Title: Guanine nucleotide-binding protein subunit alpha (GNA11), Macaca mulatta

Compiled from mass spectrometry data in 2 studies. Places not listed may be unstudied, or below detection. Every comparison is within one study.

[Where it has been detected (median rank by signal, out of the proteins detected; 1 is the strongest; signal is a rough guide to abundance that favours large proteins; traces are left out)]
primary visual cortex: rank 830 of 1200 (1 study)
entorhinal cortex: rank 850 of 1300 (1 study)
seminal plasma: rank 1000 of 1600 (1 study)